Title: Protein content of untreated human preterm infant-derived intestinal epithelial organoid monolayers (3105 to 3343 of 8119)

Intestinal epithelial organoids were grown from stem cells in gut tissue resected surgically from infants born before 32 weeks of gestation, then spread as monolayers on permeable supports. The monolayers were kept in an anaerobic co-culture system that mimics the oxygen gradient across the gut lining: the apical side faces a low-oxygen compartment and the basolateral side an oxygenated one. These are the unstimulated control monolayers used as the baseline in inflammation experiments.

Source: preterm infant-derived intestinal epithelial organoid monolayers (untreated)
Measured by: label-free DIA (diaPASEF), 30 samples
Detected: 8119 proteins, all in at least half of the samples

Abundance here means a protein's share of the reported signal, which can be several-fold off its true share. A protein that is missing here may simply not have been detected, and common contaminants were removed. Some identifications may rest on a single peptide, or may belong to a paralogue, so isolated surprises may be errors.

rank	gene	protein	amount (ppm)	detected_in
3105	ITPRID2	Protein ITPRID2	39	30/30
3106	NOP10	H/ACA ribonucleoprotein complex subunit 3	39	30/30
3107	PIGR	Polymeric immunoglobulin receptor	39	30/30
3108	CLIC4	Chloride intracellular channel protein 4	39	30/30
3109	DUOXA2	Dual oxidase maturation factor 2	39	30/30
3110	LRRC57	Leucine-rich repeat-containing protein 57	39	30/30
3111	KDM5D	Lysine-specific demethylase 5D	39	27/30
3112	DCAF7	DDB1- and CUL4-associated factor 7	39	30/30
3113	ARAF	Serine/threonine-protein kinase A-Raf	39	30/30
3114	SMIM12	Small integral membrane protein 12	39	30/30
3115	USP16	Ubiquitin carboxyl-terminal hydrolase 16	39	30/30
3116	MRPS18B	Small ribosomal subunit protein mS40	39	30/30
3117	GMFB	Glia maturation factor beta	39	30/30
3118	ABCB10	ATP-binding cassette sub-family B member 10, mitochondrial	39	30/30
3119	BRIX1	Ribosome biogenesis protein BRX1 homolog	39	30/30
3120	POLR2B	DNA-directed RNA polymerase II subunit RPB2	39	30/30
3121	GOLGA3	Golgin subfamily A member 3	39	30/30
3122	TMEM11	Transmembrane protein 11, mitochondrial	39	30/30
3123	SLC12A9	Solute carrier family 12 member 9	38	30/30
3124	GCC1	GRIP and coiled-coil domain-containing protein 1	38	30/30
3125	NDUFAF4	NADH dehydrogenase [ubiquinone] 1 alpha subcomplex assembly factor 4	38	30/30
3126	AFG1L	AFG1-like ATPase	38	30/30
3127	FIBP	Acidic fibroblast growth factor intracellular-binding protein	38	30/30
3128	UBL5	Ubiquitin-like protein 5	38	30/30
3129	SLMAP	Sarcolemmal membrane-associated protein	38	30/30
3130	ACP6	Lysophosphatidic acid phosphatase type 6	38	30/30
3131	CLCN3	H(+)/Cl(-) exchange transporter 3	38	30/30
3132	XIAP	E3 ubiquitin-protein ligase XIAP	38	30/30
3133	USP40	Ubiquitin carboxyl-terminal hydrolase 40	38	30/30
3134	ERBB2	Receptor tyrosine-protein kinase erbB-2	38	30/30
3135	STX5	Syntaxin-5	38	30/30
3136	SYT10	Synaptotagmin-10	38	27/30
3137	SYTL1	Synaptotagmin-like protein 1	38	30/30
3138	UAP1	UDP-N-acetylhexosamine pyrophosphorylase	38	30/30
3139	CLIP1	CAP-Gly domain-containing linker protein 1	38	30/30
3140	ERGIC3	Endoplasmic reticulum-Golgi intermediate compartment protein 3	38	30/30
3141	PIEZO1	Piezo-type mechanosensitive ion channel component 1	38	30/30
3142	ACSF3	Malonate--CoA ligase ACSF3, mitochondrial	38	30/30
3143	MPZL2	Myelin protein zero-like protein 2	38	30/30
3144	GUK1	Guanylate kinase	38	30/30
3145	SMAP	Small acidic protein	38	30/30
3146	TXNIP	Thioredoxin-interacting protein	38	30/30
3147	PPIP5K1	Inositol hexakisphosphate and diphosphoinositol-pentakisphosphate kinase 1	38	30/30
3148	IL1RN	Interleukin-1 receptor antagonist protein	38	30/30
3149	TMEM263	Transmembrane protein 263	38	30/30
3150	SNX5	Sorting nexin-5	38	30/30
3151	MRPL20	Large ribosomal subunit protein bL20m	38	30/30
3152	EMC4	ER membrane protein complex subunit 4	38	30/30
3153	HTRA2	Serine protease HTRA2, mitochondrial	38	30/30
3154	FAM98B	Protein FAM98B	38	30/30
3155	SCAMP3	Secretory carrier-associated membrane protein 3	38	30/30
3156	RBM27	RNA-binding protein 27	38	30/30
3157	FERRY3	Ferry endosomal RAB5 effector complex subunit 3	38	30/30
3158	EXOC5	Exocyst complex component 5	38	30/30
3159	NT5DC2	5'-nucleotidase domain-containing protein 2	38	30/30
3160	UBLCP1	Ubiquitin-like domain-containing CTD phosphatase 1	38	30/30
3161	POLR2E	DNA-directed RNA polymerases I, II, and III subunit RPABC1	38	30/30
3162	PURA	Transcriptional activator protein Pur-alpha	38	30/30
3163	RBM15	RNA-binding protein 15	38	30/30
3164	TMEM147	BOS complex subunit TMEM147	37	30/30
3165	MGAT4A	Alpha-1,3-mannosyl-glycoprotein 4-beta-N-acetylglucosaminyltransferase A	37	30/30
3166	RBM4B	RNA-binding protein 4B	37	30/30
3167	NUP160	Nuclear pore complex protein Nup160	37	30/30
3168	CPSF3	Cleavage and polyadenylation specificity factor subunit 3	37	30/30
3169	RPA2	Replication protein A 32 kDa subunit	37	30/30
3170	WDR82	WD repeat-containing protein 82	37	30/30
3171	MMP15	Matrix metalloproteinase-15	37	30/30
3172	PSMB9	Proteasome subunit beta type-9	37	30/30
3173	FAM13A	Protein FAM13A	37	30/30
3174	LARP4B	La-related protein 4B	37	30/30
3175	NDUFB11	NADH dehydrogenase [ubiquinone] 1 beta subcomplex subunit 11, mitochondrial	37	30/30
3176	ARHGAP32	Rho GTPase-activating protein 32	37	30/30
3177	TRIOBP	TRIO and F-actin-binding protein	37	30/30
3178	MIA3	Transport and Golgi organization protein 1 homolog	37	30/30
3179	CHERP	Calcium homeostasis endoplasmic reticulum protein	37	30/30
3180	SCYL1	N-terminal kinase-like protein	37	30/30
3181	BCS1L	Mitochondrial chaperone BCS1	37	30/30
3182	ILK	Scaffold protein ILK	37	30/30
3183	MRPS14	Small ribosomal subunit protein uS14m	37	30/30
3184	ITSN2	Intersectin-2	37	30/30
3185	STX10	Syntaxin-10	37	30/30
3186	DOLPP1	Dolichyldiphosphatase 1	37	30/30
3187	NUP50	Nuclear pore complex protein Nup50	37	30/30
3188	AKAP9	A-kinase anchor protein 9	37	30/30
3189	PKLR	Pyruvate kinase PKLR	37	30/30
3190	NUP35	Nucleoporin NUP35	37	30/30
3191	GLRX5	Glutaredoxin-related protein 5, mitochondrial	37	30/30
3192	MRPL57	Large ribosomal subunit protein mL63	37	30/30
3193	POLR2A	DNA-directed RNA polymerase II subunit RPB1	37	30/30
3194	MOSPD2	Motile sperm domain-containing protein 2	37	30/30
3195	NCKIPSD	NCK-interacting protein with SH3 domain	37	30/30
3196	CYP3A4	Cytochrome P450 3A4	37	30/30
3197	WIPF2	WAS/WASL-interacting protein family member 2	37	30/30
3198	PTK2B	Protein-tyrosine kinase 2-beta	37	30/30
3199	NUP62	Nuclear pore glycoprotein p62	37	30/30
3200	PIP4P1	Type 1 phosphatidylinositol 4,5-bisphosphate 4-phosphatase	37	30/30
3201	LRCH1	Leucine-rich repeat and calponin homology domain-containing protein 1	37	30/30
3202	ZNF326	DBIRD complex subunit ZNF326	37	30/30
3203	FAM177A1	Protein FAM177A1	37	30/30
3204	SEPTIN8	Septin-8	37	30/30
3205	PAK4	Serine/threonine-protein kinase PAK 4	37	30/30
3206	MYG1	MYG1 exonuclease	37	30/30
3207	DPP9	Dipeptidyl peptidase 9	37	30/30
3208	CCDC25	Coiled-coil domain-containing protein 25	37	30/30
3209	TRAPPC4	Trafficking protein particle complex subunit 4	37	30/30
3210	WIPI1	WD repeat domain phosphoinositide-interacting protein 1	37	30/30
3211	ABLIM1	Actin-binding LIM protein 1	37	30/30
3212	AQP11	Aquaporin-11	37	30/30
3213	YAP1	Transcriptional coactivator YAP1	37	30/30
3214	SELENOH	Selenoprotein H	37	30/30
3215	APPL1	DCC-interacting protein 13-alpha	37	30/30
3216	MTMR1	Phosphatidylinositol-3-phosphate phosphatase MTMR1	37	30/30
3217	SNW1	SNW domain-containing protein 1	36	30/30
3218	BET1L	BET1-like protein	36	30/30
3219	TRIP11	Thyroid receptor-interacting protein 11	36	30/30
3220	PI4K2A	Phosphatidylinositol 4-kinase type 2-alpha	36	30/30
3221	C6orf132	Uncharacterized protein C6orf132	36	30/30
3222	RSPO1	R-spondin-1	36	30/30
3223	CYTH2	Cytohesin-2	36	30/30
3224	NUP133	Nuclear pore complex protein Nup133	36	30/30
3225	FARP2	FERM, ARHGEF and pleckstrin domain-containing protein 2	36	30/30
3226	KLF4	Krueppel-like factor 4	36	30/30
3227	SMARCD2	SWI/SNF-related matrix-associated actin-dependent regulator of chromatin subfamily D member 2	36	30/30
3228	PHYH	Phytanoyl-CoA dioxygenase, peroxisomal	36	30/30
3229	HDHD2	Haloacid dehalogenase-like hydrolase domain-containing protein 2	36	30/30
3230	PTDSS2	Phosphatidylserine synthase 2	36	30/30
3231	NADK2	NAD kinase 2, mitochondrial	36	30/30
3232	FASTKD5	FAST kinase domain-containing protein 5, mitochondrial	36	30/30
3233	GLYCTK	Glycerate kinase	36	30/30
3234	SYK	Tyrosine-protein kinase SYK	36	30/30
3235	THEM4	Acyl-coenzyme A thioesterase THEM4	36	30/30
3236	FAM136A	Protein FAM136A	36	30/30
3237	TSPY8/TSPY2/TSPY9/…	Testis-specific Y-encoded protein 8	36	30/30
3238	FCHO2	F-BAR domain only protein 2	36	30/30
3239	USP24	Ubiquitin carboxyl-terminal hydrolase 24	36	30/30
3240	PAQR7	Membrane progestin receptor alpha	36	27/30
3241	NMNAT3	Nicotinamide/nicotinic acid mononucleotide adenylyltransferase 3	36	30/30
3242	MRPL30	Large ribosomal subunit protein uL30m	36	30/30
3243	KIF1B	Kinesin-like protein KIF1B	36	30/30
3244	YRDC	Threonylcarbamoyl-AMP synthase	36	30/30
3245	HARS2	Histidine--tRNA ligase, mitochondrial	36	30/30
3246	NUP85	Nuclear pore complex protein Nup85	36	30/30
3247	DCTD	Deoxycytidylate deaminase	36	30/30
3248	PGS1	CDP-diacylglycerol--glycerol-3-phosphate 3-phosphatidyltransferase, mitochondrial	36	30/30
3249	YTHDF3	YTH domain-containing family protein 3	36	30/30
3250	RPRD1B	Regulation of nuclear pre-mRNA domain-containing protein 1B	36	30/30
3251	GSK3B	Glycogen synthase kinase-3 beta	36	30/30
3252	UNG	Uracil-DNA glycosylase	36	30/30
3253	STRBP	Spermatid perinuclear RNA-binding protein	36	30/30
3254	SLC39A11	Zinc transporter ZIP11	36	30/30
3255	GJB1	Gap junction beta-1 protein	36	30/30
3256	CIAO1	Probable cytosolic iron-sulfur protein assembly protein CIAO1	36	30/30
3257	CRACD	Capping protein-inhibiting regulator of actin dynamics	36	30/30
3258	ARHGAP26	Rho GTPase-activating protein 26	36	30/30
3259	TIGAR	Fructose-2,6-bisphosphatase TIGAR	36	30/30
3260	CHMP4A	Charged multivesicular body protein 4a	36	30/30
3261	ITGA1	Integrin alpha-1	35	30/30
3262	BOK	Bcl-2-related ovarian killer protein	35	30/30
3263	ARMC10	Armadillo repeat-containing protein 10	35	30/30
3264	TCOF1	Treacle protein	35	30/30
3265	AP5M1	AP-5 complex subunit mu-1	35	30/30
3266	SUPV3L1	ATP-dependent RNA helicase SUPV3L1, mitochondrial	35	30/30
3267	PLD2	Phospholipase D2	35	30/30
3268	XPC	DNA repair protein complementing XP-C cells	35	30/30
3269	CHST4	Carbohydrate sulfotransferase 4	35	30/30
3270	TRIP4	Activating signal cointegrator 1	35	30/30
3271	SNAP29	Synaptosomal-associated protein 29	35	30/30
3272	TNPO2	Transportin-2	35	30/30
3273	PKP4	Plakophilin-4	35	30/30
3274	MRPL35	Large ribosomal subunit protein bL35m	35	30/30
3275	RNF213	E3 ubiquitin-protein ligase RNF213	35	30/30
3276	EGLN1	Egl nine homolog 1	35	30/30
3277	CBX5	Chromobox protein homolog 5	35	30/30
3278	BSCL2	Seipin	35	30/30
3279	CARM1	Histone-arginine methyltransferase CARM1	35	30/30
3280	MUC20	Mucin-20	35	30/30
3281	EMC6	ER membrane protein complex subunit 6	35	30/30
3282	LANCL1	Glutathione S-transferase LANCL1	35	30/30
3283	C17orf75	Protein Njmu-R1	35	30/30
3284	JPT2	Jupiter microtubule associated homolog 2	35	30/30
3285	APAF1	Apoptotic protease-activating factor 1	35	30/30
3286	TFF2	Trefoil factor 2	35	30/30
3287	CA13	Carbonic anhydrase 13	35	30/30
3288	SLC30A9	Proton-coupled zinc antiporter SLC30A9, mitochondrial	35	30/30
3289	EMC10	ER membrane protein complex subunit 10	35	30/30
3290	BABAM2	BRISC and BRCA1-A complex member 2	35	30/30
3291	HK1	Hexokinase-1	35	30/30
3292	ACY3	N-acyl-aromatic-L-amino acid amidohydrolase (carboxylate-forming)	35	30/30
3293	DHTKD1	2-oxoadipate dehydrogenase complex component E1	35	30/30
3294	GOLT1A	Vesicle transport protein GOT1A	35	30/30
3295	PPP2R5C	Serine/threonine-protein phosphatase 2A 56 kDa regulatory subunit gamma isoform	35	30/30
3296	ZDHHC21	Palmitoyltransferase ZDHHC21	35	30/30
3297	HBS1L	HBS1-like protein	35	30/30
3298	CD276	CD276 antigen	35	30/30
3299	OSBPL2	Oxysterol-binding protein-related protein 2	35	30/30
3300	CALU	Calumenin	35	30/30
3301	MTREX	Exosome RNA helicase MTR4	35	30/30
3302	CTDSP1	Carboxy-terminal domain RNA polymerase II polypeptide A small phosphatase 1	35	30/30
3303	PTK6	Protein-tyrosine kinase 6	35	30/30
3304	FAHD2A	Oxaloacetate tautomerase FAHD2A, mitochondrial	35	30/30
3305	CLPX	ATP-dependent clpX-like chaperone, mitochondrial	35	30/30
3306	RBM17	Splicing factor 45	35	30/30
3307	NDUFB1	NADH dehydrogenase [ubiquinone] 1 beta subcomplex subunit 1	35	30/30
3308	LRRC8E	Volume-regulated anion channel subunit LRRC8E	35	30/30
3309	UTP3	Something about silencing protein 10	35	30/30
3310	AUP1	Lipid droplet-regulating VLDL assembly factor AUP1	35	30/30
3311	PELP1	Proline-, glutamic acid- and leucine-rich protein 1	35	30/30
3312	SLC27A4	Long-chain fatty acid transport protein 4	35	30/30
3313	SPG7	Mitochondrial inner membrane m-AAA protease component paraplegin	35	30/30
3314	VBP1	Prefoldin subunit 3	35	30/30
3315	ACAP2	Arf-GAP with coiled-coil, ANK repeat and PH domain-containing protein 2	34	30/30
3316	CLNS1A	Methylosome subunit pICln	34	30/30
3317	ZDHHC3	Palmitoyltransferase ZDHHC3	34	30/30
3318	THNSL1	Threonine synthase-like 1	34	30/30
3319	ALDH16A1	Aldehyde dehydrogenase family 16 member A1	34	30/30
3320	ABT1	Activator of basal transcription 1	34	30/30
3321	SCFD2	Sec1 family domain-containing protein 2	34	30/30
3322	ADSL	Adenylosuccinate lyase	34	30/30
3323	RAB12	Ras-related protein Rab-12	34	30/30
3324	CELF1	CUGBP Elav-like family member 1	34	30/30
3325	CLDN1	Claudin-1	34	30/30
3326	VPS37B	Vacuolar protein sorting-associated protein 37B	34	30/30
3327	CORO7	Coronin-7	34	30/30
3328	CUL2	Cullin-2	34	30/30
3329	SLC25A40	Mitochondrial glutathione transporter SLC25A40	34	30/30
3330	GOLM2	Protein GOLM2	34	30/30
3331	DNAJC7	DnaJ homolog subfamily C member 7	34	30/30
3332	COPS2	COP9 signalosome complex subunit 2	34	30/30
3333	AIG1	Androgen-induced gene 1 protein	34	30/30
3334	SLC6A19	Sodium-dependent neutral amino acid transporter B(0)AT1	34	30/30
3335	RPA1	Replication protein A 70 kDa DNA-binding subunit	34	30/30
3336	SORBS3	Vinexin	34	30/30
3337	ARMC8	Armadillo repeat-containing protein 8	34	30/30
3338	NCOA5	Nuclear receptor coactivator 5	34	30/30
3339	MELTF	Melanotransferrin	34	30/30
3340	KDELR3	ER lumen protein-retaining receptor 3	34	30/30
3341	STAT1	Signal transducer and activator of transcription 1-alpha/beta	34	30/30
3342	COMMD5	COMM domain-containing protein 5	34	30/30
3343	ACAD11	Acyl-CoA dehydrogenase family member 11	34	30/30